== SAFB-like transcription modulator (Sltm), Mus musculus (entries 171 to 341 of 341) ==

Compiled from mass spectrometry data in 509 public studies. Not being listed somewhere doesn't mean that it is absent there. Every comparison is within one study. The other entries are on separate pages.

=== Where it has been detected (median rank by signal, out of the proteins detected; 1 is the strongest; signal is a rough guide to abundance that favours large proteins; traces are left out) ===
- colon | no. 2700 of 6100 (6 studies, 1200 to 4300)
- sciatic nerve | no. 2900 of 7100 (2 studies, 2300 to 3500)
- lung neutrophils | no. 2200 of 4000 (2 studies, 2000 to 2400)
- muscle stem cells | no. 2700 of 5800 (2 studies, 2600 to 2800)
- bEnd.3 cells | no. 2600 of 5300 (2 studies, 2400 to 2700)
- cardiac outflow tract | no. 2800 of 6200 (1 study)
- ileum | no. 2800 of 6100 (1 study)
- calvarial osteoblasts | no. 2500 of 4800 (1 study)
- subcutaneous adipose tissue | no. 2800 of 6200 (2 studies, 1300 to 4300)
- pelvis | no. 2800 of 6100 (1 study)
- liver | no. 2700 of 5700 (53 studies, middle half 1900 to 3100)
- proximal colon | no. 2800 of 5900 (1 study)
- muscle | no. 2200 of 3500 (1 study)
- striatum | no. 3100 of 7200 (4 studies, 1400 to 4500)
- alveolar macrophages | no. 2300 of 4000 (1 study)
- heart left ventricle | no. 2600 of 5100 (2 studies, 2600 to 2700)
- peritoneal macrophages | no. 3000 of 6800 (1 study)
- reprogrammed hepatocytes | no. 2300 of 3800 (1 study)
- dentate gyrus | no. 2500 of 4700 (1 study)
- Hoxb8-derived macrophages | no. 2700 of 5100 (2 studies, 1900 to 3400)
- distal colon | no. 2900 of 6000 (1 study)
- forearm bone | no. 3000 of 6400 (1 study)
- pancreatic cancer organoids | no. 2700 of 5100 (1 study)
- epididymal white adipose tissue | no. 3000 of 6200 (3 studies, 1600 to 4500)
- kidney medullary cells | no. 2500 of 4200 (1 study)
- MIN6 cells | no. 2900 of 5600 (2 studies, 1100 to 4700)
- lung | no. 3000 of 6000 (14 studies, middle half 1800 to 3300)
- hippocampus | no. 2700 of 5000 (14 studies, middle half 2200 to 3500)
- osteoclasts | no. 2300 of 3500 (1 study)
- bone marrow-derived dendritic cells | no. 2200 of 3200 (1 study)
- olfactory bulb | no. 2900 of 5200 (2 studies, 1600 to 4100)
- aorta | no. 2700 of 4600 (2 studies, 2400 to 3000)
- large intestine | no. 3400 of 7300 (1 study)
- skeletal muscle | no. 3200 of 6100 (2 studies, 1300 to 5100)
- hypothalamus | no. 3300 of 6700 (4 studies, 2100 to 4800)
- small intestine | no. 3200 of 6000 (2 studies, 2100 to 4300)
- KP-1 cells | no. 2500 of 3600 (1 study)
- cultured microglia | no. 3500 of 7000 (1 study)
- heart | no. 2700 of 4200 (10 studies, middle half 1800 to 3200)
- cortico-hippocampal neurons | no. 2700 of 4000 (1 study)
- kidney glomerulus | no. 4000 of 8800 (1 study)
- thoracic aorta | no. 3800 of 7900 (1 study)
- intestine | no. 3700 of 7600 (3 studies, 2100 to 3900)
- cortical cultures (Mus musculus with Human alphaherpesvirus 1) | no. 2700 of 4100 (1 study)
- visceral adipose tissue | no. 4000 of 8700 (1 study)
- small intestine epithelium | no. 3000 of 4900 (1 study)
- Hoxb8 progenitor cells | no. 3000 of 4800 (1 study)
- kidney | no. 3400 of 5900 (16 studies, middle half 2400 to 3700)
- brown adipose tissue | no. 3600 of 6600 (2 studies, 3400 to 3800)
- frontal cortex | no. 3300 of 5400 (2 studies, 2200 to 4300)
- adipose tissue | no. 3700 of 6500 (1 study)
- late 2-cell embryo | no. 3300 of 5200 (2 studies, 3300 to 3400)
- stomach | no. 4200 of 7700 (3 studies, 3400 to 4200)
- kidney tubules | no. 3800 of 6100 (2 studies, 3000 to 4500)
- bone marrow | no. 3800 of 6200 (3 studies, 1800 to 4000)
- preosteoclasts | no. 3700 of 5600 (1 study)
- iKras PDAC cells | no. 3600 of 5100 (1 study)
- left atrium | no. 3800 of 5500 (1 study)
- gonadal white adipocytes | no. 4500 of 7600 (1 study)
- gonadal adipose tissue | no. 4300 of 6400 (1 study)

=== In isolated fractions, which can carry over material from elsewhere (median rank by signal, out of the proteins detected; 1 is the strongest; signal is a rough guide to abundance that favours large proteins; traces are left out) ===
- forebrain excitatory neurons, nucleus | no. 120 of 2100 (1 study)
- brain, pericentric heterochromatin | no. 150 of 2800 (1 study)
- T-cell blasts, exosomes | no. 260 of 3100 (1 study)
- brain, nucleus | no. 280 of 3100 (1 study)
- liver, pericentric heterochromatin | no. 250 of 2100 (1 study)
- pachytene/diplotene/diakinesis spermatocytes, chromatin | no. 250 of 2000 (1 study)
- C2C12 cells, nucleus | no. 560 of 5800 (1 study)
- liver, nucleus | no. 410 of 2800 (1 study)
- embryonic stem cells, chromatin | no. 460 of 3400 (6 studies, 200 to 1300)
- pluripotent stem cells, chromatin | no. 620 of 5600 (1 study)
- iKras PDAC cells, RNA-bound proteins (OOPS interface) | no. 390 of 2200 (1 study)
- early differentiated embryonic stem cells, chromatin | no. 580 of 4200 (1 study)
- embryonic stem cells, nucleus | no. 640 of 4200 (3 studies, 100 to 1100)
- embryonic stem cells, nuclear extract | no. 620 of 3200 (2 studies, 480 to 760)
- T-cell blasts, T-cell immunological synaptosomes | no. 640 of 3300 (1 study)
- Engelbreth-Holm-Swarm sarcoma, extracellular matrix | no. 480 of 1600 (1 study)
- embryonic fibroblasts, chromatin gradient fraction 2 | no. 540 of 1900 (1 study)
- epiblast stem cells, chromatin | no. 790 of 4000 (1 study)
- bone marrow-derived dendritic cells, phagosomes | no. 600 of 2300 (1 study)
- liver, nuclear extract | no. 1000 of 6500 (1 study)
- retina outer nuclear layer, outer nuclear layer | no. 760 of 3200 (1 study)
- kidney, nuclear extract | no. 1200 of 7200 (1 study)
- cerebral cortex, synaptoneurosomes | no. 1600 of 8600 (1 study)
- spinal cord, insoluble fraction | no. 1100 of 3800 (1 study)
- lung, nuclear extract | no. 2000 of 7400 (1 study)

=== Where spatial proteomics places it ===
- nucleus | liver, RAW264.7 cells
- nucleus, non-chromatin | E14TG2a cells

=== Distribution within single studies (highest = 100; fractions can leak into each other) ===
- blastocyst 100, morula 76, 8-cell embryo 68, late 2-cell embryo 35, down to MII oocytes 15
- microglia 100, BV-2 cells 19, cultured microglia 16
- small intestine 100, lung 60, liver 57, large intestine 54, down to gonadal adipose tissue 34
- paw skin 100, dorsal root ganglion 69, dorsal spinal cord 53, sciatic nerve 33
- fractions of neural stem cells: nucleus 100, whole 26, cytosol 11
- cerebellum 100, olfactory bulb 62, frontal cortex 56, striatum 52, down to septum 46

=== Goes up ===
- 8-cell embryo vs 4-cell embryo — mouse oocytes and preimplantation embryos — 2.1x (n=3)
- trametinib plus nintedanib (7 days) vs untreated — secreted proteins in concentrated culture supernatant of mouse 9091 pancreatic cancer cells — 2x (n=3)
- blastocyst vs full-grown oocyte — blastocysts from C57BL/6J female x PWK/PhJ male mice, cultured in vitro from 8-cell embryos vs full-grown oocytes of C57BL/6J female mice — quantified only in Blastocyst (n=2)
- DSS colitis day 80 vs healthy — decellularized extracellular matrix of colon from mice — 4.5x (n=5)
- wild-type C. rodentium-attached cells (6 dpi) vs uninfected — EpCAM+ colonic epithelial cells sorted from distal colon of C57BL/6 mice — 1.3x (n=3)
- CRM12 C. rodentium-attached cells (6 dpi) vs uninfected — EpCAM+ colonic epithelial cells sorted from distal colon of C57BL/6 mice — 1.4x (n=3)
- extracellular Kdo2-lipid A (1 ng/mL, 24 h) vs untreated — immortalized bone-marrow-derived macrophages from mice — 2x (n=3)
- Pam3CSK4 priming then transfected Kdo2-lipid A vs untreated — immortalized bone-marrow-derived macrophages from mice — 2.4x (n=3)
- Pam3CSK4 priming then transfected lipid IVa vs untreated — immortalized bone-marrow-derived macrophages from mice — 2.2x (n=3)
- 450 mOsm/l medium vs 350 mOsm/l control, both at 37 °C — quiescent primary lung fibroblasts from mice, grown to confluence in culture — 1.4x (n=2)
- E15.5 vs E14 — neocortex lysate of CD-1 mice — 1.7x (n=3)
- valinomycin with oleic acid vs valinomycin alone — mouse NIH-3T3 fibroblasts — 2.2x (n=3)
- 24 h 2D culture of primary hepatocytes vs whole liver — primary hepatocytes isolated from liver of adult male C57BL/6NTac mice and 2D-cultured vs liver of adult male C57BL/6NTac mice — 1.9x (n=8)
- zygotene vs leptotene spermatocytes — sorted male germ cells from mouse testis — 1.6x (n=3)
- early pachytene vs zygotene spermatocytes — sorted male germ cells from mouse testis — 1.8x (n=3)

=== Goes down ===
- L-carnitine vs none, both under mTOR inhibitor for 5 days — single pre-implantation mouse embryos — 1.6x (n=4)
- interferon gamma vs untreated — cultured Kras-driven mouse cancer cells (PMXS vector control line) — 1.5x (n=3)
- unilateral ureteral obstruction vs sham operation — kidney of adult mice — quantified only in Sham (n=5)
- 4 weeks vs 1 week of age — kidney of C57BL/6J mice — 1.7x (n=10)
- valinomycin vs vehicle — mouse NIH-3T3 fibroblasts — 1.5x (n=3)
- postnatal day 15 vs day 10 — oocytes isolated from mouse ovaries — 3.4x (n=6)
- beta-cell Vps41 knockout vs floxed control — pancreatic islets of female mice — 1.7x (n=3)
- human aromatase overexpression (AROM+) vs wild type — testis of 11-month-old male mice — 2.1x (n=3)

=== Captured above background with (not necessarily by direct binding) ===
- UV cross-linked vs non-cross-linked, wild type — RNA-bound peptides from brain cells of 12-week-old wild-type and R6/2 Huntington's disease model mice — 48x (n=5)
- UV cross-linked vs non-cross-linked, R6/2 model — RNA-bound peptides from brain cells of 12-week-old wild-type and R6/2 Huntington's disease model mice — 44x (n=5)
- anti-GR pull-down vs IgG pull-down, in wild-type cells — anti-GR ChIP pull-downs from mouse embryonic fibroblasts — quantified only in wild-type GR (n=3)
- EU-labelled vs no-EU control, 0 h of NANOG degradation — EU-RNA click-chemistry pull-downs from mouse embryonic stem cells — 5x (n=3)
- EU-labelled vs no-EU control, 2 h of NANOG degradation — EU-RNA click-chemistry pull-downs from mouse embryonic stem cells — 7.1x (n=3)
- EU-labelled vs no-EU control, 6 h of NANOG degradation — EU-RNA click-chemistry pull-downs from mouse embryonic stem cells — 3x (n=3)
- GR ChIP vs IgG ChIP, high-fat diet — anti-GR chromatin pull-downs from liver of mice on a high-fat diet vs anti-IgG chromatin pull-downs from liver of mice on a high-fat diet — 76x (n=3)
- TRF2 ChIP vs IgG ChIP — ChIP pull-downs of crosslinked chromatin from mouse liver — 4.9x (n=4)
- 5'tRF-Glu(CTC) mimic pull-down vs scrambled RNA pull-down — RNA pull-downs from mouse MIN6 insulinoma cells — 6.8x (n=4)
- wild-type SFPQ pull-down vs empty vector — co-immunoprecipitations from mouse N2A cells expressing HA-tagged human SFPQ variants or empty vector — 2.7x (n=4)
- altSFPQ pull-down vs empty vector — co-immunoprecipitations from mouse N2A cells expressing HA-tagged human SFPQ variants or empty vector — 2.4x (n=4)
- SSBP1 antibody vs PABPC1 antibody — antibody-guided proximity-labeling pull-downs from mouse RAW264.7 macrophage cells — 3.2x (n=3)
- EED pull-down from wild-type vs Eed knockout cells — anti-EED pull-downs from mouse trophoblast stem cells — 2.1x (n=3)
- KLF5 antibody pull-down vs IgG control — anti-KLF5 and control IgG immunoprecipitations from mouse trophoblast stem cells — 4.1x (n=3)

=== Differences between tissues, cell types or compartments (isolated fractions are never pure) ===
- brain capillary fraction vs whole brain lysate — Mus musculus — 1.8x higher (n=4)
- isolated brain endothelial cells vs full brain tissue — Mus musculus — 1.9x higher (n=4)
- cerebellum vs frontal cortex — Mus musculus — 1.8x higher (n=8)
- dentate gyrus granule cells vs CA pyramidal cells — Mus musculus — 2.2x higher (n=2)
- BFP-positive vs reporter-negative cells — FACS-sorted cells from mouse embryonic stem cell-derived gastruloids — 1.5x lower (n=3)
- lung vs liver, ZT7 — Mus musculus nuclear extract — 3.4x lower (n=3)
- nucleus vs whole cell input — mouse neural stem cells — 3.9x higher (n=4)
- nucleus vs cytosol — mouse neural stem cells — 8.2x higher (n=4)
- podocytes vs endothelial cells — Mus musculus — 1.7x lower (n=5)
- outer nuclear layer vs photoreceptor segments, in control mice — Mus musculus — 7.1x higher (n=6)
- TIS vs parental cell lysate — Mus musculus T-cell blasts — 2.4x higher (n=3)
- exosomes vs parental cell lysate — Mus musculus T-cell blasts — 49x higher (n=3)
- TIS vs parental cell lysate — Mus musculus T-cell blasts — 18x higher (n=3)
- exosomes vs parental cell lysate — Mus musculus T-cell blasts — 2.6x higher (n=3)

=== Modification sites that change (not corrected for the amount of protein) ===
- S1011 phosphorylation (Q8CH25): EPO vs untreated, wild-type JAK2 — mouse Ba/F3 pro-B cells expressing JAK2 — quantified only in WT untreated (n=4)
- S1011 phosphorylation (Q8CH25): ruxolitinib and EPO vs EPO alone, wild-type JAK2 — mouse Ba/F3 pro-B cells expressing JAK2 — quantified only in WT RUX+EPO (n=4)
- S139 phosphorylation (Q8CH25): quizartinib (24 h) vs untreated — mouse Ba/F3 cells expressing FLT3-ITD with the insertion in the juxtamembrane domain — 2x higher (n=4)
- S201 phosphorylation (Q8CH25): TNF vs untreated, both unstimulated — mouse 3T3-L1 adipocytes differentiated in culture — 1.9x lower (n=4)
- S201 phosphorylation (Q8CH25): ruxolitinib and EPO vs EPO alone, wild-type JAK2 — mouse Ba/F3 pro-B cells expressing JAK2 — 1.7x higher (n=4)
- S289 phosphorylation (Q8CH25): 450 mOsm/l medium vs 350 mOsm/l control, both at 37 °C — quiescent primary lung fibroblasts from mice, grown to confluence in culture — 1.4x higher (n=2)
- S311 phosphorylation (Q8CH25): Ybx1 shRNA knockdown vs non-targeting shRNA — mouse Ba/F3 pro-B cells expressing JAK2 V617F — 3.3x higher (n=4)
- S421 phosphorylation (Q8CH25): pilocarpine-induced status epilepticus vs mock treatment, both 4 h after, diazepam given to both — hippocampus of adult male C57BL/6N mice — 1.6x lower (n=4)
- S542 phosphorylation (Q8CH25): Ybx1 shRNA knockdown vs non-targeting shRNA — mouse Ba/F3 pro-B cells expressing JAK2 V617F — 2.7x higher (n=4)
- S550 phosphorylation (Q8CH25): JAK2 V617F vs wild-type JAK2, both untreated — mouse Ba/F3 pro-B cells expressing JAK2 — quantified only in WT untreated (n=4)
- S552 phosphorylation (Q8CH25): EPO vs untreated, wild-type JAK2 — mouse Ba/F3 pro-B cells expressing JAK2 — 1.9x lower (n=4)
- S552 phosphorylation (Q8CH25): ruxolitinib and EPO vs EPO alone, wild-type JAK2 — mouse Ba/F3 pro-B cells expressing JAK2 — 2.2x higher (n=4)
- S552 phosphorylation (Q8CH25): hepatocyte Lkb1 knockout vs wild type, fasted — liver of adult male fasted mice with inducible hepatocyte-specific Lkb1 deletion or Cre-negative Lkb1 flox littermate controls — quantified only in WT fasted (n=4)
- S782 and/or S785 phosphorylation (Q8CH25): ruxolitinib and EPO vs EPO alone, wild-type JAK2 — mouse Ba/F3 pro-B cells expressing JAK2 — 1.6x higher (n=4)
- S786 phosphorylation (Q8CH25): high KCl (56 mM, 5 min) vs low KCl (5.6 mM, 5 min) — cultured hippocampal neurons from mouse embryos (DIV21) — 1.8x higher (n=4)
- S812 phosphorylation (Q8CH25): TrkC D240A;D242A knock-in vs wild type — cortex of 4-6 week-old mice — 1.3x higher (n=4)
- S887 phosphorylation (Q8CH25): pilocarpine-induced status epilepticus vs mock treatment, both 4 h after, diazepam given to both — hippocampus of adult male C57BL/6N mice — 1.4x lower (n=4)
- S906 phosphorylation (Q8CH25): JAK2 V617F vs wild-type JAK2, both untreated — mouse Ba/F3 pro-B cells expressing JAK2 — 1.8x lower (n=4)
- S906 phosphorylation (Q8CH25): EPO vs untreated, wild-type JAK2 — mouse Ba/F3 pro-B cells expressing JAK2 — 2.5x lower (n=4)
- S906 phosphorylation (Q8CH25): ruxolitinib and EPO vs EPO alone, wild-type JAK2 — mouse Ba/F3 pro-B cells expressing JAK2 — 2.2x higher (n=4)
- S93 phosphorylation (Q8CH25): dexamethasone vs untreated, both insulin-stimulated — mouse 3T3-L1 adipocytes differentiated in culture — 2.2x lower (n=4)
- S93 phosphorylation (Q8CH25): quizartinib (24 h) vs untreated — mouse Ba/F3 cells expressing FLT3-ITD with the insertion in the juxtamembrane domain — 3.2x higher (n=4)
- S939 phosphorylation (Q8CH25): Ybx1 shRNA knockdown vs non-targeting shRNA — mouse Ba/F3 pro-B cells expressing JAK2 V617F — 5.9x lower (n=4)
- S97 phosphorylation (Q8CH25): 72 h of epiblast-like cell induction vs untreated — mouse embryonic stem cells (E14TG2a) differentiated towards epiblast-like cells — 2x higher (n=4)
- S97 phosphorylation (Q8CH25): pilocarpine-induced status epilepticus vs mock treatment, both 4 h after, diazepam given to both — hippocampus of adult male C57BL/6N mice — 1.4x higher (n=4)
- S97 phosphorylation (Q8CH25): 450 mOsm/l medium vs 350 mOsm/l control, both at 37 °C — quiescent primary lung fibroblasts from mice, grown to confluence in culture — 1.4x higher (n=2)
- S999 phosphorylation (Q8CH25): Ybx1 shRNA knockdown vs non-targeting shRNA — mouse Ba/F3 pro-B cells expressing JAK2 V617F — 1.7x lower (n=4)